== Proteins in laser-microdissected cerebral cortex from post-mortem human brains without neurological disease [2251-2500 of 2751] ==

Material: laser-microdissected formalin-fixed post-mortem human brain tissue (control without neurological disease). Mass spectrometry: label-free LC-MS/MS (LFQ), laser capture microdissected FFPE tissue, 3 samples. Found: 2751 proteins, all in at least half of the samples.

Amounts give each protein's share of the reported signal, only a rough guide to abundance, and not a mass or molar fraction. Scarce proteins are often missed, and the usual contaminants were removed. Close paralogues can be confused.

symbol	protein_name	abundance (ppm)	seen_in
KAZN	Kazrin	27	3/3
QPRT	Nicotinate-nucleotide pyrophosphorylase [carboxylating]	27	3/3
ATP13A1	Endoplasmic reticulum transmembrane helix translocase	27	3/3
NPLOC4	Nuclear protein localization protein 4 homolog	27	3/3
CTPS1	CTP synthase 1	27	3/3
CYLD	Ubiquitin carboxyl-terminal hydrolase CYLD	27	3/3
SEMA4D	Semaphorin-4D	27	3/3
DHRS7	Dehydrogenase/reductase SDR family member 7	27	2/3
COL18A1	Collagen alpha-1(XVIII) chain	27	3/3
CARNS1	Carnosine synthase 1	27	3/3
CAB39L	Calcium-binding protein 39-like	27	3/3
MAPK9	Mitogen-activated protein kinase 9	27	3/3
DHX30	ATP-dependent RNA helicase DHX30	27	3/3
CDV3	Protein CDV3 homolog	27	3/3
TXNDC5	Thioredoxin domain-containing protein 5	27	3/3
ARHGEF12	Rho guanine nucleotide exchange factor 12	27	3/3
TXNRD2	Thioredoxin reductase 2, mitochondrial	27	3/3
NEDD4L/NEDD4	E3 ubiquitin-protein ligase NEDD4-like	27	3/3
C1QB	Complement C1q subcomponent subunit B	27	3/3
PSMD5	26S proteasome non-ATPase regulatory subunit 5	27	3/3
CLCN3/CLCN5	H(+)/Cl(-) exchange transporter 3	27	3/3
RBP1	Retinol-binding protein 1	27	3/3
PSME2	Proteasome activator complex subunit 2	27	3/3
SNAPIN	SNARE-associated protein Snapin	27	3/3
HNMT	Histamine N-methyltransferase	27	3/3
CHID1	Chitinase domain-containing protein 1	27	3/3
SEZ6L2	Seizure 6-like protein 2	27	2/3
VPS13A	Intermembrane lipid transfer protein VPS13A	27	3/3
AK2	Adenylate kinase 2, mitochondrial	27	2/3
CDH10	Cadherin-10	27	3/3
SDCBP	Syntenin-1	27	3/3
IDI1	Isopentenyl-diphosphate Delta-isomerase 1	26	3/3
GALK1	Galactokinase	26	3/3
ECI1	Enoyl-CoA delta isomerase 1, mitochondrial	26	3/3
SHANK1	SH3 and multiple ankyrin repeat domains protein 1	26	3/3
RGS6	Regulator of G-protein signaling 6	26	2/3
PSMD9	26S proteasome non-ATPase regulatory subunit 9	26	3/3
ADAR	Double-stranded RNA-specific adenosine deaminase	26	3/3
ATG7	Ubiquitin-like modifier-activating enzyme ATG7	26	3/3
LRPAP1	Alpha-2-macroglobulin receptor-associated protein	26	3/3
EFTUD2	116 kDa U5 small nuclear ribonucleoprotein component	26	3/3
MMS19	MMS19 nucleotide excision repair protein homolog	26	3/3
PPP2R5C	Serine/threonine-protein phosphatase 2A 56 kDa regulatory subunit gamma isoform	26	3/3
ANLN	Anillin	26	3/3
PPP2R5B	Serine/threonine-protein phosphatase 2A 56 kDa regulatory subunit beta isoform	26	2/3
MSRA	Mitochondrial peptide methionine sulfoxide reductase	26	3/3
BBOX1	Gamma-butyrobetaine dioxygenase	26	3/3
LMAN1	Protein ERGIC-53	26	3/3
ITGAV	Integrin alpha-V	26	3/3
RBBP4/RBBP7	Histone-binding protein RBBP4	26	3/3
COQ10B	Coenzyme Q-binding protein COQ10 homolog B, mitochondrial	26	3/3
BCR	Breakpoint cluster region protein	26	3/3
TRA2B	Transformer-2 protein homolog beta	26	3/3
TMX1	Thioredoxin-related transmembrane protein 1	26	3/3
LGI4	Leucine-rich repeat LGI family member 4	26	3/3
C4A	Complement C4-A	26	3/3
RSU1	Ras suppressor protein 1	26	3/3
UFL1	E3 UFM1-protein ligase 1	26	3/3
ABRACL	Costars family protein ABRACL	26	3/3
VPS33B	Vacuolar protein sorting-associated protein 33B	26	3/3
CLASP1	CLIP-associating protein 1	26	3/3
TAOK1	Serine/threonine-protein kinase TAO1	26	3/3
F8A1	40-kDa huntingtin-associated protein	26	3/3
LIMCH1	LIM and calponin homology domains-containing protein 1	26	3/3
SPTLC2/SPTLC3	Serine palmitoyltransferase 2	26	2/3
SRP9	Signal recognition particle 9 kDa protein	25	3/3
CDK18	Cyclin-dependent kinase 18	25	3/3
ELMO2	Engulfment and cell motility protein 2	25	3/3
SERPINF1	Pigment epithelium-derived factor	25	3/3
KCNMA1	Calcium-activated potassium channel subunit alpha-1	25	2/3
PRMT1	Protein arginine N-methyltransferase 1	25	3/3
KIFBP	KIF-binding protein	25	3/3
AGT	Angiotensinogen	25	3/3
UCHL3	Ubiquitin carboxyl-terminal hydrolase isozyme L3	25	3/3
PAK2	Serine/threonine-protein kinase PAK 2	25	3/3
CUL1	Cullin-1	25	2/3
NID1	Nidogen-1	25	3/3
MYO1D	Unconventional myosin-Id	25	3/3
RABGGTB	Geranylgeranyl transferase type-2 subunit beta	25	3/3
TMEM126A	Transmembrane protein 126A	25	3/3
STIM1	Stromal interaction molecule 1	25	3/3
MPP1	55 kDa erythrocyte membrane protein	25	3/3
HSPB6	Heat shock protein beta-6	25	3/3
CCDC124	Coiled-coil domain-containing protein 124	25	3/3
CACNB3	Voltage-dependent L-type calcium channel subunit beta-3	25	3/3
NUDT2	Bis(5'-nucleosyl)-tetraphosphatase [asymmetrical]	25	3/3
VPS50	Syndetin	24	3/3
PDE12	2',5'-phosphodiesterase 12	24	3/3
MROH1	Maestro heat-like repeat-containing protein family member 1	24	3/3
GCA	Grancalcin	24	3/3
RGN	Regucalcin	24	3/3
PPP2R2C	Serine/threonine-protein phosphatase 2A 55 kDa regulatory subunit B gamma isoform	24	3/3
PPM1B	Protein phosphatase 1B	24	3/3
ADAM11	Disintegrin and metalloproteinase domain-containing protein 11	24	3/3
THOP1	Thimet oligopeptidase	24	3/3
ARMT1	Damage-control phosphatase ARMT1	24	3/3
VPS4B	Vacuolar protein sorting-associated protein 4B	24	3/3
CBARP	Voltage-dependent calcium channel beta subunit-associated regulatory protein	24	3/3
CPNE4	Copine-4	24	3/3
B4GAT1	Beta-1,4-glucuronyltransferase 1	24	3/3
RGS7BP	Regulator of G-protein signaling 7-binding protein	24	3/3
PSPH	Phosphoserine phosphatase	24	3/3
VBP1	Prefoldin subunit 3	24	3/3
STK24/STK25/STK26	Serine/threonine-protein kinase 24	24	3/3
CNN3	Calponin-3	24	3/3
NOP56	Nucleolar protein 56	24	3/3
PPM1E	Protein phosphatase 1E	24	2/3
UBR1	E3 ubiquitin-protein ligase UBR1	24	2/3
AZGP1	Zinc-alpha-2-glycoprotein	24	2/3
INF2	Inverted formin-2	24	3/3
DOC2A	Double C2-like domain-containing protein alpha	23	3/3
MAST3	Microtubule-associated serine/threonine-protein kinase 3	23	3/3
KIF5B	Kinesin-1 heavy chain	23	3/3
EIF3F	Eukaryotic translation initiation factor 3 subunit F	23	3/3
SCLY	Selenocysteine lyase	23	2/3
GNG4	Guanine nucleotide-binding protein G(I)/G(S)/G(O) subunit gamma-4	23	3/3
RFTN1	Raftlin	23	2/3
SPG7	Mitochondrial inner membrane m-AAA protease component paraplegin	23	3/3
HDAC11	Histone deacetylase 11	23	3/3
AIMP1	Aminoacyl tRNA synthase complex-interacting multifunctional protein 1	23	3/3
ARMCX3	Armadillo repeat-containing X-linked protein 3	23	3/3
NTPCR	Cancer-related nucleoside-triphosphatase	23	3/3
NEO1	Neogenin	23	3/3
PTPN9	Tyrosine-protein phosphatase non-receptor type 9	23	3/3
STXBP3	Syntaxin-binding protein 3	23	3/3
ASPSCR1	Tether containing UBX domain for GLUT4	23	2/3
NMRAL1	NmrA-like family domain-containing protein 1	23	3/3
SAMHD1	Deoxynucleoside triphosphate triphosphohydrolase SAMHD1	23	3/3
ARFGAP2	ADP-ribosylation factor GTPase-activating protein 2	23	3/3
APBB1	Amyloid beta precursor protein binding family B member 1	23	3/3
PNP	Purine nucleoside phosphorylase	23	3/3
DENND4B	DENN domain-containing protein 4B	23	3/3
OCRL	Inositol polyphosphate 5-phosphatase OCRL	23	3/3
LRRC4B	Leucine-rich repeat-containing protein 4B	23	3/3
RALGAPB	Ral GTPase-activating protein subunit beta	23	3/3
RETREG3	Reticulophagy regulator 3	23	3/3
NID2	Nidogen-2	23	3/3
METAP2	Methionine aminopeptidase 2	23	3/3
TMLHE	Trimethyllysine dioxygenase, mitochondrial	23	2/3
RIC8A	Chaperone Ric-8A	23	3/3
SRR	Serine racemase	23	3/3
SERPINB9	Serpin B9	22	3/3
GBE1	1,4-alpha-glucan-branching enzyme	22	3/3
ACAN	Aggrecan core protein	22	3/3
TAX1BP3	Tax1-binding protein 3	22	3/3
DAGLA	Diacylglycerol lipase-alpha	22	3/3
RASGRF2	Ras-specific guanine nucleotide-releasing factor 2	22	3/3
MTMR1	Phosphatidylinositol-3-phosphate phosphatase MTMR1	22	3/3
AGAP1	Arf-GAP with GTPase, ANK repeat and PH domain-containing protein 1	22	3/3
AGPAT4	1-acyl-sn-glycerol-3-phosphate acyltransferase delta	22	2/3
D2HGDH	D-2-hydroxyglutarate dehydrogenase, mitochondrial	22	3/3
ACY1	Aminoacylase-1	22	3/3
RAD23A	UV excision repair protein RAD23 homolog A	22	2/3
SHPK	Sedoheptulokinase	22	3/3
CCDC92	Coiled-coil domain-containing protein 92	22	3/3
NELL2	Protein kinase C-binding protein NELL2	22	3/3
CHMP1B	Charged multivesicular body protein 1b	22	2/3
CARM1	Histone-arginine methyltransferase CARM1	22	3/3
VPS36	Vacuolar protein-sorting-associated protein 36	22	3/3
CPNE8	Copine-8	22	3/3
PUF60	Poly(U)-binding-splicing factor PUF60	22	2/3
SERPINI1	Neuroserpin	22	3/3
SETD7	Histone-lysine N-methyltransferase SETD7	21	3/3
SLC14A1	Urea transporter 1	21	2/3
APOB	Apolipoprotein B-100	21	3/3
RUSF1	RUS family member 1	21	3/3
YES1	Tyrosine-protein kinase Yes	21	3/3
FAM171A1	Protein FAM171A1	21	3/3
NAPEPLD	N-acyl-phosphatidylethanolamine-hydrolyzing phospholipase D	21	3/3
EIF6	Eukaryotic translation initiation factor 6	21	2/3
KCTD8	BTB/POZ domain-containing protein KCTD8	21	3/3
PFKFB2/PFKFB3	6-phosphofructo-2-kinase/fructose-2,6-bisphosphatase 2	21	3/3
UBA6	Ubiquitin-like modifier-activating enzyme 6	21	3/3
ACSBG1	Long-chain-fatty-acid--CoA ligase ACSBG1	21	3/3
TSC2	Tuberin	21	2/3
CORO7	Coronin-7	21	3/3
MMUT	Methylmalonyl-CoA mutase, mitochondrial	21	3/3
DDHD2	Triacylglycerol hydrolase DDHD2	21	3/3
SSR4	Translocon-associated protein subunit delta	21	2/3
TARS3	Threonine--tRNA ligase 2, cytoplasmic	21	3/3
XPOT	Exportin-T	21	3/3
UBAP2L	Ubiquitin-associated protein 2-like	21	3/3
TMEM43	Transmembrane protein 43	21	3/3
VPS39	Vam6/Vps39-like protein	21	2/3
SERPINB1	Leukocyte elastase inhibitor	21	2/3
PACS2	Phosphofurin acidic cluster sorting protein 2	21	3/3
DCAKD	Dephospho-CoA kinase domain-containing protein	21	2/3
FLNA	Filamin-A	20	3/3
SNPH	Syntaphilin	20	3/3
MTMR9	Myotubularin-related protein 9	20	3/3
RAE1	mRNA export factor RAE1	20	3/3
PTCD3	Small ribosomal subunit protein mS39	20	3/3
SPCS2	Signal peptidase complex subunit 2	20	3/3
USP10	Ubiquitin carboxyl-terminal hydrolase 10	20	3/3
ITGB8	Integrin beta-8	20	2/3
PFAS	Phosphoribosylformylglycinamidine synthase	20	3/3
GSTZ1	Maleylacetoacetate isomerase	20	3/3
KTN1	Kinectin	20	3/3
GRM1	Metabotropic glutamate receptor 1	20	2/3
GSTT1	Glutathione S-transferase theta-1	20	2/3
CCS	Copper chaperone for superoxide dismutase	20	3/3
EXOC1	Exocyst complex component 1	20	3/3
COX7A1	Cytochrome c oxidase subunit 7A1, mitochondrial	20	3/3
MTOR	Serine/threonine-protein kinase mTOR	20	2/3
SMAD2	Mothers against decapentaplegic homolog 2	20	3/3
ACOX1	Peroxisomal acyl-coenzyme A oxidase 1	20	3/3
ARHGAP32	Rho GTPase-activating protein 32	20	2/3
EPHX2	Bifunctional epoxide hydrolase 2	20	2/3
ARHGAP23	Rho GTPase-activating protein 23	20	3/3
ASMTL	Probable bifunctional dTTP/UTP pyrophosphatase/methyltransferase protein	20	2/3
ELAVL3	ELAV-like protein 3	20	3/3
SLC9A1	Sodium/hydrogen exchanger 1	20	2/3
IQGAP1	Ras GTPase-activating-like protein IQGAP1	20	3/3
PDLIM5	PDZ and LIM domain protein 5	20	3/3
MYG1	MYG1 exonuclease	19	3/3
GLRX3	Glutaredoxin-3	19	3/3
TBC1D9B	TBC1 domain family member 9B	19	3/3
SLC9A6	Sodium/hydrogen exchanger 6	19	2/3
MRI1	Methylthioribose-1-phosphate isomerase	19	2/3
CAND2	Cullin-associated NEDD8-dissociated protein 2	19	3/3
RABGEF1	Rab5 GDP/GTP exchange factor	19	2/3
ADAM10	Disintegrin and metalloproteinase domain-containing protein 10	19	3/3
TRAPPC9	Trafficking protein particle complex subunit 9	19	2/3
MOB1B/MOB1A	MOB kinase activator 1B	19	2/3
PTPRE	Receptor-type tyrosine-protein phosphatase epsilon	19	3/3
TMEM160	Transmembrane protein 160	19	2/3
WNK1	Serine/threonine-protein kinase WNK1	19	2/3
PRPF8	Pre-mRNA-processing-splicing factor 8	19	3/3
PRCP	Lysosomal Pro-X carboxypeptidase	19	3/3
ZYX	Zyxin	19	2/3
WIPF3	WAS/WASL-interacting protein family member 3	19	3/3
LPCAT4	Lysophospholipid acyltransferase LPCAT4	19	3/3
CLVS1	Clavesin-1	19	3/3
MRPL21	Large ribosomal subunit protein bL21m	19	3/3
HS1BP3	HCLS1-binding protein 3	19	3/3
KPNA6	Importin subunit alpha-7	19	2/3
HDGF	Hepatoma-derived growth factor	19	3/3
EIF2B4	Translation initiation factor eIF2B subunit delta	19	3/3
SYNJ2BP	Synaptojanin-2-binding protein	19	3/3
MOGS	Mannosyl-oligosaccharide glucosidase	19	3/3
RP2	Protein XRP2	19	3/3
CBS	Cystathionine beta-synthase	19	2/3
OPLAH	5-oxoprolinase	19	3/3
TNC	Tenascin	19	2/3
IAH1	Isoamyl acetate-hydrolyzing esterase 1 homolog	19	3/3
JAM2	Junctional adhesion molecule B	19	3/3
LETMD1	LETM1 domain-containing protein 1	19	3/3
EIF4G3	Eukaryotic translation initiation factor 4 gamma 3	19	2/3
SNX18	Sorting nexin-18	19	3/3
PLCL1	Inactive phospholipase C-like protein 1	19	3/3